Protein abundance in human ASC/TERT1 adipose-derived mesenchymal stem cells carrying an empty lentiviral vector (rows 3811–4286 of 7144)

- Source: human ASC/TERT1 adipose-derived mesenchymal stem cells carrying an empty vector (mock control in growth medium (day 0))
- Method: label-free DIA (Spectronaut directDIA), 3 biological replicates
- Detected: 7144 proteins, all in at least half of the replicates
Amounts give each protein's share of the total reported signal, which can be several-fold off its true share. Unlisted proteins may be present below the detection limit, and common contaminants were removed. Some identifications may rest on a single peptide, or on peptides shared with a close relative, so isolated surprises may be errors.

3811. CAV2: 15 ppm
3812. AATF: 15 ppm
3813. PKIG: 15 ppm
3814. MAP3K7: 15 ppm
3815. PTPRA: 15 ppm
3816. PNKP: 15 ppm
3817. ABI2: 15 ppm
3818. RTP1: 15 ppm
3819. CCDC47: 15 ppm
3820. ELOF1: 15 ppm
3821. UTP4: 15 ppm
3822. WDR70: 15 ppm
3823. MMAA: 15 ppm
3824. UCK2: 15 ppm
3825. WIPF2: 15 ppm
3826. CRBN: 15 ppm
3827. SFT2D3: 15 ppm
3828. ADO: 15 ppm
3829. FBXW2: 15 ppm
3830. DPM3: 15 ppm
3831. RUFY3: 15 ppm
3832. AKR1C2: 15 ppm
3833. LPCAT2: 15 ppm
3834. GFM1: 15 ppm
3835. UXT: 15 ppm
3836. BRAF: 15 ppm
3837. CMSS1: 15 ppm
3838. SYS1: 15 ppm
3839. MTIF2: 15 ppm
3840. DOP1B: 15 ppm
3841. ARMH3: 15 ppm
3842. DAZ2/DAZ4/DAZL/…: 15 ppm
3843. REEP3: 15 ppm
3844. MRPS5: 14 ppm
3845. DNMBP: 14 ppm
3846. USF1: 14 ppm
3847. GNA12: 14 ppm
3848. MTA1: 14 ppm
3849. NOC4L: 14 ppm
3850. EXOSC1: 14 ppm
3851. NAA25: 14 ppm
3852. POR: 14 ppm
3853. FBXO22: 14 ppm
3854. HDAC3: 14 ppm
3855. SLC8A1: 14 ppm
3856. UMAD1: 14 ppm
3857. RABEP2: 14 ppm
3858. DCUN1D1: 14 ppm
3859. PRKAB1: 14 ppm
3860. PAWR: 14 ppm
3861. P2RX2: 14 ppm
3862. CCDC43: 14 ppm
3863. TBC1D10B: 14 ppm
3864. NRBF2: 14 ppm
3865. VTI1A: 14 ppm
3866. HMOX2: 14 ppm
3867. PAPOLA: 14 ppm
3868. SOX2: 14 ppm
3869. TOR1AIP2: 14 ppm
3870. GLMN: 14 ppm
3871. GID8: 14 ppm
3872. PRPF3: 14 ppm
3873. SSBP2: 14 ppm
3874. NFATC4: 14 ppm
3875. MAP2K3: 14 ppm
3876. KYAT1: 14 ppm
3877. GALT: 14 ppm
3878. MALT1: 14 ppm
3879. TSC22D1: 14 ppm
3880. SPATA20: 14 ppm
3881. TANK: 14 ppm
3882. UQCC1: 14 ppm
3883. SARS2: 14 ppm
3884. RNF7: 14 ppm
3885. RBBP9: 14 ppm
3886. ERVK-19: 14 ppm
3887. DDAH2: 14 ppm
3888. PPP3CB: 14 ppm
3889. CTBS: 14 ppm
3890. MTSS2: 14 ppm
3891. MAGT1: 14 ppm
3892. LGALS8: 14 ppm
3893. NPM3: 14 ppm
3894. METTL9: 14 ppm
3895. MYADM: 14 ppm
3896. SLC39A10: 14 ppm
3897. ARAP3: 14 ppm
3898. LINC01599: 14 ppm
3899. TUT7: 14 ppm
3900. RNF123: 14 ppm
3901. STARD7: 14 ppm
3902. E2F5: 14 ppm
3903. AASS: 14 ppm
3904. RIOK2: 14 ppm
3905. CPNE2: 14 ppm
3906. ACTB: 14 ppm
3907. ASAP2: 14 ppm
3908. AGPAT1: 14 ppm
3909. SLIT1: 14 ppm
3910. PDS5B: 14 ppm
3911. ATG9A: 14 ppm
3912. EXOSC5: 14 ppm
3913. PIK3C2A: 14 ppm
3914. STRIP1: 14 ppm
3915. ERMP1: 14 ppm
3916. AP4S1: 14 ppm
3917. NUDT14: 14 ppm
3918. GEMIN6: 14 ppm
3919. TBC1D4: 14 ppm
3920. DNAJC11: 14 ppm
3921. ANAPC7: 14 ppm
3922. GPR89A/GPR89B: 14 ppm
3923. AARSD1: 14 ppm
3924. ANKRD13A: 14 ppm
3925. RELCH: 14 ppm
3926. CECR2: 14 ppm
3927. CEP43: 14 ppm
3928. ACTMAP: 14 ppm
3929. TRIM32: 14 ppm
3930. MRPS14: 14 ppm
3931. YEATS2: 14 ppm
3932. PON2: 14 ppm
3933. RPRD2: 14 ppm
3934. GPN3: 14 ppm
3935. GTF3C3: 14 ppm
3936. PJA2: 14 ppm
3937. GADD45GIP1: 14 ppm
3938. WDR46: 14 ppm
3939. TSC22D2: 14 ppm
3940. AK6: 14 ppm
3941. WDR48: 14 ppm
3942. IPO11: 14 ppm
3943. MBTPS2: 14 ppm
3944. AACS: 14 ppm
3945. MMGT1: 14 ppm
3946. UBASH3B: 14 ppm
3947. PPIL4: 14 ppm
3948. PTGR3: 14 ppm
3949. E2F4: 14 ppm
3950. SZRD1: 14 ppm
3951. USF2: 14 ppm
3952. TFCP2: 14 ppm
3953. MID1: 14 ppm
3954. ARRB1: 14 ppm
3955. TXNIP: 14 ppm
3956. TRMT1L: 14 ppm
3957. COPRS: 14 ppm
3958. GPD1L: 14 ppm
3959. TPP1: 14 ppm
3960. EVI2B: 14 ppm
3961. SIK3: 14 ppm
3962. POLR1H: 14 ppm
3963. APP: 14 ppm
3964. MPV17: 14 ppm
3965. POLD2: 14 ppm
3966. RABGAP1L: 14 ppm
3967. FXR2: 14 ppm
3968. HTATIP2: 14 ppm
3969. SUPT6H: 14 ppm
3970. PCID2: 14 ppm
3971. PIP4K2B: 14 ppm
3972. CISD1: 14 ppm
3973. CDH2: 14 ppm
3974. NELFA: 14 ppm
3975. CHURC1: 14 ppm
3976. COA6: 14 ppm
3977. SMYD5: 14 ppm
3978. RAMAC: 14 ppm
3979. HSCB: 14 ppm
3980. GINS1: 14 ppm
3981. OSTM1: 13 ppm
3982. OSBPL5: 13 ppm
3983. SERAC1: 13 ppm
3984. GNL2: 13 ppm
3985. KRAS: 13 ppm
3986. MAF1: 13 ppm
3987. YTHDC2: 13 ppm
3988. FADS2: 13 ppm
3989. RAB27B: 13 ppm
3990. BPHL: 13 ppm
3991. MEIS1/MEIS2: 13 ppm
3992. WDR81: 13 ppm
3993. CCDC117: 13 ppm
3994. MRPS12: 13 ppm
3995. RBSN: 13 ppm
3996. SIRT3: 13 ppm
3997. VWA8: 13 ppm
3998. SPIN1: 13 ppm
3999. DES: 13 ppm
4000. NMRAL1: 13 ppm
4001. IFT122: 13 ppm
4002. TBC1D24: 13 ppm
4003. ATG12: 13 ppm
4004. PHAX: 13 ppm
4005. RFX1: 13 ppm
4006. DOCK10: 13 ppm
4007. VPS50: 13 ppm
4008. RMND1: 13 ppm
4009. PHKB: 13 ppm
4010. P2RX4: 13 ppm
4011. HEATR3: 13 ppm
4012. AVL9: 13 ppm
4013. ADGRA2: 13 ppm
4014. MAP4K5: 13 ppm
4015. GGA3: 13 ppm
4016. PARP9: 13 ppm
4017. SP1: 13 ppm
4018. CCDC127: 13 ppm
4019. SDC4: 13 ppm
4020. HACD3: 13 ppm
4021. EXT2: 13 ppm
4022. BLTP2: 13 ppm
4023. IK: 13 ppm
4024. BSDC1: 13 ppm
4025. SDF2L1: 13 ppm
4026. ASH2L: 13 ppm
4027. PPP4C: 13 ppm
4028. VPS26C: 13 ppm
4029. MTMR9: 13 ppm
4030. MCAT: 13 ppm
4031. EEF1AKMT2: 13 ppm
4032. SNX7: 13 ppm
4033. ASDURF: 13 ppm
4034. MICALL1: 13 ppm
4035. RPRD1A: 13 ppm
4036. RARS2: 13 ppm
4037. STAMBPL1: 13 ppm
4038. PHAF1: 13 ppm
4039. AMD1: 13 ppm
4040. ATRAID: 13 ppm
4041. PGK2: 13 ppm
4042. MTMR2: 13 ppm
4043. DCTN6: 13 ppm
4044. TSPAN4: 13 ppm
4045. SLC12A9: 13 ppm
4046. DNAJC5: 13 ppm
4047. TSSC4: 13 ppm
4048. CD58: 13 ppm
4049. AKR1C3: 13 ppm
4050. CSNK1D: 13 ppm
4051. SYMPK: 13 ppm
4052. MRPL15: 13 ppm
4053. NOL9: 13 ppm
4054. EOGT: 13 ppm
4055. PDS5A: 13 ppm
4056. ARHGEF40: 13 ppm
4057. SIPA1: 13 ppm
4058. STEAP2: 13 ppm
4059. CFAP410: 13 ppm
4060. RAB4B: 13 ppm
4061. ARL6IP1: 13 ppm
4062. MRPS11: 13 ppm
4063. GOSR2: 13 ppm
4064. CORO2B: 13 ppm
4065. SCLY: 13 ppm
4066. ITCH: 13 ppm
4067. NECAP1: 13 ppm
4068. SUPV3L1: 13 ppm
4069. RDH13: 13 ppm
4070. ZFP91: 13 ppm
4071. NMNAT1: 13 ppm
4072. NCKIPSD: 13 ppm
4073. DPP8: 13 ppm
4074. SSH1: 13 ppm
4075. THOC3: 13 ppm
4076. WDR33: 13 ppm
4077. VPS39: 13 ppm
4078. CAMSAP2: 13 ppm
4079. DDX60: 13 ppm
4080. AKAP9: 13 ppm
4081. RABL2A/RABL2B: 13 ppm
4082. WDR45B: 13 ppm
4083. SGO2: 13 ppm
4084. BAG4: 13 ppm
4085. GPSM1: 13 ppm
4086. HVCN1: 13 ppm
4087. MRFAP1: 13 ppm
4088. CPNE7: 13 ppm
4089. TTC9C: 13 ppm
4090. AGO1: 13 ppm
4091. LOXL2: 13 ppm
4092. ZNF670: 13 ppm
4093. C8orf33: 13 ppm
4094. CIAO2B: 13 ppm
4095. NADSYN1: 13 ppm
4096. HLCS: 13 ppm
4097. LSM1: 13 ppm
4098. BOD1L1: 13 ppm
4099. COL4A1: 13 ppm
4100. GALNT5: 13 ppm
4101. FAM168A: 13 ppm
4102. IGF2: 13 ppm
4103. SURF1: 13 ppm
4104. PRPF39: 13 ppm
4105. SGPL1: 13 ppm
4106. KDM5C: 13 ppm
4107. RWDD4: 13 ppm
4108. CDH11: 13 ppm
4109. PTPRF: 13 ppm
4110. Mgu: 13 ppm
4111. MZT2B: 13 ppm
4112. TOR1B: 13 ppm
4113. PPP1R10: 13 ppm
4114. RRP7A: 13 ppm
4115. COMMD4: 13 ppm
4116. RPIA: 13 ppm
4117. RAB11FIP1: 13 ppm
4118. PCDHGB5: 13 ppm
4119. ZNG1B/ZNG1A: 13 ppm
4120. TCF4: 13 ppm
4121. ARHGAP24: 13 ppm
4122. DMD: 13 ppm
4123. TPRKB: 13 ppm
4124. INTS9: 13 ppm
4125. BMP2K: 13 ppm
4126. BORCS6: 13 ppm
4127. ELP1: 13 ppm
4128. POLR1G: 13 ppm
4129. AFG2B: 13 ppm
4130. RNF20: 13 ppm
4131. TRIM38: 13 ppm
4132. OTUD4: 13 ppm
4133. CHM: 13 ppm
4134. NOC3L: 13 ppm
4135. LAMA2: 13 ppm
4136. GEMIN4: 13 ppm
4137. SELENON: 13 ppm
4138. GIT1: 13 ppm
4139. UBP1: 13 ppm
4140. C3: 13 ppm
4141. POP4: 13 ppm
4142. POLR3F: 12 ppm
4143. GIPC1: 12 ppm
4144. SARM1: 12 ppm
4145. POLR2J/POLR2J2/POLR2J3: 12 ppm
4146. ST3GAL4: 12 ppm
4147. DIP2B: 12 ppm
4148. AP1S2: 12 ppm
4149. EEF1AKMT1: 12 ppm
4150. MYCBP: 12 ppm
4151. CDC42EP1: 12 ppm
4152. ABCB7: 12 ppm
4153. TSR2: 12 ppm
4154. AP5Z1: 12 ppm
4155. TPPP3: 12 ppm
4156. LYRM4: 12 ppm
4157. TRAPPC13: 12 ppm
4158. FAM120B: 12 ppm
4159. BLOC1S4: 12 ppm
4160. ROR1: 12 ppm
4161. CHMP3: 12 ppm
4162. LAPTM4A: 12 ppm
4163. ABR: 12 ppm
4164. USP25: 12 ppm
4165. MAPK8IP3: 12 ppm
4166. MTCH1: 12 ppm
4167. PLA2G15: 12 ppm
4168. RFT1: 12 ppm
4169. SEC22A: 12 ppm
4170. DMXL1: 12 ppm
4171. RBM27: 12 ppm
4172. LYRM2: 12 ppm
4173. LOX: 12 ppm
4174. RBBP6: 12 ppm
4175. CDK11B: 12 ppm
4176. GABARAP: 12 ppm
4177. BAG5: 12 ppm
4178. ATP6AP1: 12 ppm
4179. ZNF787: 12 ppm
4180. RPAIN: 12 ppm
4181. MRPL32: 12 ppm
4182. MFN1: 12 ppm
4183. MED22: 12 ppm
4184. CCBE1: 12 ppm
4185. DBR1: 12 ppm
4186. PNPLA8: 12 ppm
4187. PDCL3: 12 ppm
4188. MMTAG2: 12 ppm
4189. CDK16: 12 ppm
4190. ANO10: 12 ppm
4191. STX18: 12 ppm
4192. ERCC2: 12 ppm
4193. GATAD2A: 12 ppm
4194. PAX6: 12 ppm
4195. TRIM47: 12 ppm
4196. FTSJ1: 12 ppm
4197. BCL7C: 12 ppm
4198. Q6ZSR9 – Uncharacterized protein FLJ45252: 12 ppm
4199. ALPL: 12 ppm
4200. MPP1: 12 ppm
4201. RNF149: 12 ppm
4202. SELENOO: 12 ppm
4203. FRYL: 12 ppm
4204. WDR91: 12 ppm
4205. AGO3: 12 ppm
4206. PPP4R2: 12 ppm
4207. PTPRS: 12 ppm
4208. SYNE3: 12 ppm
4209. JAK1: 12 ppm
4210. DCUN1D3: 12 ppm
4211. YARS2: 12 ppm
4212. CNTRL: 12 ppm
4213. TMEM50A: 12 ppm
4214. TP53RK: 12 ppm
4215. SAMD9: 12 ppm
4216. TNFAIP8L1: 12 ppm
4217. TRAFD1: 12 ppm
4218. CRNKL1: 12 ppm
4219. DNAJC17: 12 ppm
4220. DIP2C: 12 ppm
4221. C19orf53: 12 ppm
4222. CDK9: 12 ppm
4223. PRKCI: 12 ppm
4224. DPH5: 12 ppm
4225. IRF2BPL: 12 ppm
4226. CIZ1: 12 ppm
4227. MAN2C1: 12 ppm
4228. TMEM209: 12 ppm
4229. MRPL27: 12 ppm
4230. CXorf38: 12 ppm
4231. MAPRE2: 12 ppm
4232. NUDT8: 12 ppm
4233. CDKN2C: 12 ppm
4234. OTOF: 12 ppm
4235. CHEK2: 12 ppm
4236. AFDN: 12 ppm
4237. C11orf98: 12 ppm
4238. TRABD: 12 ppm
4239. TRAPPC12: 12 ppm
4240. PCIF1: 12 ppm
4241. DDHD2: 12 ppm
4242. CWC27: 12 ppm
4243. CEP44: 12 ppm
4244. ANTXR1: 12 ppm
4245. OAS1: 12 ppm
4246. LTV1: 12 ppm
4247. ZMYND8: 12 ppm
4248. SS18: 12 ppm
4249. CBX1: 12 ppm
4250. RANGRF: 12 ppm
4251. CES2: 12 ppm
4252. NARS2: 12 ppm
4253. NELFE: 12 ppm
4254. CREG1: 12 ppm
4255. XPO5: 12 ppm
4256. NCAPD2: 12 ppm
4257. SRA1: 12 ppm
4258. KCT2: 12 ppm
4259. PHF3: 12 ppm
4260. MFN2: 12 ppm
4261. FECH: 12 ppm
4262. RIPK1: 12 ppm
4263. BRD7: 12 ppm
4264. ZC2HC1A: 12 ppm
4265. TRAPPC11: 12 ppm
4266. MRPS15: 12 ppm
4267. CUL7: 12 ppm
4268. MORF4L1: 12 ppm
4269. CMC4: 12 ppm
4270. MRPS18C: 12 ppm
4271. SPRYD3: 12 ppm
4272. TTC19: 12 ppm
4273. CMTM6: 12 ppm
4274. PRKAG2: 12 ppm
4275. ARMC8: 12 ppm
4276. ZNF765: 12 ppm
4277. NUDT18: 12 ppm
4278. DCUN1D5: 12 ppm
4279. RHEB: 12 ppm
4280. SUGCT: 12 ppm
4281. HSP90B2P: 12 ppm
4282. BORCS8: 12 ppm
4283. IGFBP6: 12 ppm
4284. LZIC: 12 ppm
4285. GTF2A1: 12 ppm
4286. SCPEP1: 12 ppm